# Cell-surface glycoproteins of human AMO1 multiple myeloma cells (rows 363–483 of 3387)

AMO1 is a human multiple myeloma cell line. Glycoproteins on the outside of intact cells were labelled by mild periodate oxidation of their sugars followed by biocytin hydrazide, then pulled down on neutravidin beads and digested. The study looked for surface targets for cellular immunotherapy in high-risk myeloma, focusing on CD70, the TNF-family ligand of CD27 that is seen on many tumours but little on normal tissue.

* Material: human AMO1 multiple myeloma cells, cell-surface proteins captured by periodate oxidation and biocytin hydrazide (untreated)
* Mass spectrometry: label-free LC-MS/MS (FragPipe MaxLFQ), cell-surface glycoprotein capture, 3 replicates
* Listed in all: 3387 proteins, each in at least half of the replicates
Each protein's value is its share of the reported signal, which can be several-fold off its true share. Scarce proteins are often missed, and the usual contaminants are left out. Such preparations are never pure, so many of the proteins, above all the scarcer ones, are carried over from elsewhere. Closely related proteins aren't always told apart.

gene,accession,protein,share (ppm)
EIF3A,Q14152,Eukaryotic translation initiation factor 3 subunit A,470
M6PR,P20645,Cation-dependent mannose-6-phosphate receptor,470
KPNB1,Q14974,Importin subunit beta-1,470
RPL10A,P62906,Large ribosomal subunit protein uL1,470
HACD3,Q9P035,Very-long-chain (3R)-3-hydroxyacyl-CoA dehydratase 3,460
HADHA,P40939,"Trifunctional enzyme subunit alpha, mitochondrial",460
PGK1,P00558,Phosphoglycerate kinase 1,460
RPS10,P46783,Small ribosomal subunit protein eS10,460
SNRPD3,P62318,Small nuclear ribonucleoprotein Sm D3,460
NAMPT,P43490,Nicotinamide phosphoribosyltransferase,460
HNRNPA1,P09651,Heterogeneous nuclear ribonucleoprotein A1,460
PSME1,Q06323,Proteasome activator complex subunit 1,450
COPA,P53621,Coatomer subunit alpha,450
TUBB3,Q13509,Tubulin beta-3 chain,450
ARF6,P62330,ADP-ribosylation factor 6,450
SLC39A6,Q13433,Zinc transporter ZIP6,450
HLA-DQA1,P01909,"HLA class II histocompatibility antigen, DQ alpha 1 chain",450
ATP5PD,O75947,"ATP synthase peripheral stalk subunit d, mitochondrial",450
CYC1,P08574,"Cytochrome c1, heme protein, mitochondrial",450
ALDH1L2,Q3SY69,Mitochondrial 10-formyltetrahydrofolate dehydrogenase,450
TCP1,P17987,T-complex protein 1 subunit alpha,450
TRAP1,Q12931,"Heat shock protein 75 kDa, mitochondrial",440
DDX3X,O00571,ATP-dependent RNA helicase DDX3X,440
GNAI2,P04899,Guanine nucleotide-binding protein G(i) subunit alpha-2,440
ATP5MF,P56134,"ATP synthase F(0) complex subunit f, mitochondrial",440
GH1,P01241,Somatotropin,440
JCHAIN,P01591,Immunoglobulin J chain,440
COX5B,P10606,"Cytochrome c oxidase subunit 5B, mitochondrial",440
ADAM22,Q9P0K1,Disintegrin and metalloproteinase domain-containing protein 22,440
EIF3C,Q99613,Eukaryotic translation initiation factor 3 subunit C,440
NDUFS8,O00217,"NADH dehydrogenase [ubiquinone] iron-sulfur protein 8, mitochondrial",430
SEC11A,P67812,Signal peptidase complex catalytic subunit SEC11A,430
RALY,Q9UKM9,RNA-binding protein Raly,430
OPA1,O60313,"Dynamin-like GTPase OPA1, mitochondrial",430
SRP68,Q9UHB9,Signal recognition particle subunit SRP68,430
NCLN,Q969V3,BOS complex subunit NCLN,430
PODXL,O00592,Podocalyxin,430
PSMC3,P17980,26S proteasome regulatory subunit 6A,430
PSMD12,O00232,26S proteasome non-ATPase regulatory subunit 12,430
PDS5B,Q9NTI5,Sister chromatid cohesion protein PDS5 homolog B,420
U2AF1,Q01081,Splicing factor U2AF 35 kDa subunit,420
ERH,P84090,Enhancer of rudimentary homolog,420
MARS1,P56192,"Methionine--tRNA ligase, cytoplasmic",420
NDUFA13,Q9P0J0,NADH dehydrogenase [ubiquinone] 1 alpha subcomplex subunit 13,420
CCT3,P49368,T-complex protein 1 subunit gamma,420
ANXA6,P08133,Annexin A6,420
GPR180,Q86V85,Integral membrane protein GPR180,420
DLD,P09622,"Dihydrolipoyl dehydrogenase, mitochondrial",420
BTN2A1,Q7KYR7,Butyrophilin subfamily 2 member A1,420
NDUFB6,O95139,NADH dehydrogenase [ubiquinone] 1 beta subcomplex subunit 6,420
YARS1,P54577,"Tyrosine--tRNA ligase, cytoplasmic",410
AIFM1,O95831,"Apoptosis-inducing factor 1, mitochondrial",410
PFKL,P17858,"ATP-dependent 6-phosphofructokinase, liver type",410
ARF5,P84085,ADP-ribosylation factor 5,410
MCAM,P43121,Cell surface glycoprotein MUC18,410
SHMT2,P34897,"Serine hydroxymethyltransferase, mitochondrial",410
SNRPE,P62304,Small nuclear ribonucleoprotein E,410
SMPDL3B,Q92485,Acid sphingomyelinase-like phosphodiesterase 3b,410
TOP1,P11387,DNA topoisomerase 1,410
IQGAP1,P46940,Ras GTPase-activating-like protein IQGAP1,410
SLC5A6,Q9Y289,Sodium-dependent multivitamin transporter,410
MOGS,Q13724,Mannosyl-oligosaccharide glucosidase,410
CD99L2,Q8TCZ2,CD99 antigen-like protein 2,410
TNFRSF10A,O00220,Tumor necrosis factor receptor superfamily member 10A,410
ANXA5,P08758,Annexin A5,410
CCT5,P48643,T-complex protein 1 subunit epsilon,400
CNNM4,Q6P4Q7,Metal transporter CNNM4,400
SUB1,P53999,Activated RNA polymerase II transcriptional coactivator p15,400
RPL23A,P62750,Large ribosomal subunit protein uL23,400
TTLL12,Q14166,Tubulin--tyrosine ligase-like protein 12,400
HEXB,P07686,Beta-hexosaminidase subunit beta,400
THOC2,Q8NI27,THO complex subunit 2,400
GGH,Q92820,Gamma-glutamyl hydrolase,400
CLDND1,Q9NY35,Claudin domain-containing protein 1,400
LDHA,P00338,L-lactate dehydrogenase A chain,390
SMARCA5,O60264,SWI/SNF-related matrix-associated actin-dependent regulator of chromatin subfamily A member 5,390
RARS1,P54136,"Arginine--tRNA ligase, cytoplasmic",390
ERAP1,Q9NZ08,Endoplasmic reticulum aminopeptidase 1,390
NEO1,Q92859,Neogenin,390
DHX9,Q08211,ATP-dependent RNA helicase A,390
NDUFS3,O75489,"NADH dehydrogenase [ubiquinone] iron-sulfur protein 3, mitochondrial",390
PFKM,P08237,"ATP-dependent 6-phosphofructokinase, muscle type",390
SLC38A1,Q9H2H9,Sodium-coupled neutral amino acid symporter 1,390
CYBB,P04839,NADPH oxidase 2,390
PIEZO1,Q92508,Piezo-type mechanosensitive ion channel component 1,390
VWA8,A3KMH1,von Willebrand factor A domain-containing protein 8,390
ATP5PO,P48047,"ATP synthase peripheral stalk subunit OSCP, mitochondrial",390
YWHAG,P61981,14-3-3 protein gamma,390
ETFA,P13804,"Electron transfer flavoprotein subunit alpha, mitochondrial",380
ERGIC3,Q9Y282,Endoplasmic reticulum-Golgi intermediate compartment protein 3,380
NAT10,Q9H0A0,RNA cytidine acetyltransferase,380
HNRNPA0,Q13151,Heterogeneous nuclear ribonucleoprotein A0,380
SMC3,Q9UQE7,Structural maintenance of chromosomes protein 3,380
SLC43A3,Q8NBI5,Equilibrative nucleobase transporter 1,380
NDUFA10,O95299,"NADH dehydrogenase [ubiquinone] 1 alpha subcomplex subunit 10, mitochondrial",380
NDUFB10,O96000,NADH dehydrogenase [ubiquinone] 1 beta subcomplex subunit 10,380
RPL22,P35268,Large ribosomal subunit protein eL22,380
TPP2,P29144,Tripeptidyl-peptidase 2,380
TMEM30A,Q9NV96,Cell cycle control protein 50A,380
CDC42,P60953,Cell division control protein 42 homolog,380
SF3B6,Q9Y3B4,Splicing factor 3B subunit 6,380
TOMM40,O96008,Mitochondrial import receptor subunit TOM40 homolog,380
ALDOA,P04075,Fructose-bisphosphate aldolase A,380
PCBP2,Q15366,Poly(rC)-binding protein 2,380
NOC3L,Q8WTT2,Nucleolar complex protein 3 homolog,380
RBM39,Q14498,RNA-binding protein 39,370
NME2,P22392,Nucleoside diphosphate kinase B,370
TMED9,Q9BVK6,Transmembrane emp24 domain-containing protein 9,370
ARF4,P18085,ADP-ribosylation factor 4,370
SLC2A5,P22732,"Solute carrier family 2, facilitated glucose transporter member 5",370
UFL1,O94874,E3 UFM1-protein ligase 1,370
ERGIC1,Q969X5,Endoplasmic reticulum-Golgi intermediate compartment protein 1,370
TSPAN14,Q8NG11,Tetraspanin-14,370
PREB,Q9HCU5,Guanine nucleotide-exchange factor SEC12,370
HLA-H,P01893,"Putative HLA class I histocompatibility antigen, alpha chain H",370
HLA-DQB1,P01920,"HLA class II histocompatibility antigen, DQ beta 1 chain",370
PSMD1,Q99460,26S proteasome non-ATPase regulatory subunit 1,370
LNPEP,Q9UIQ6,Leucyl-cystinyl aminopeptidase,360
ARFGEF2,Q9Y6D5,Brefeldin A-inhibited guanine nucleotide-exchange protein 2,360
TAGLN2,P37802,Transgelin-2,360
MYO1G,B0I1T2,Unconventional myosin-Ig,360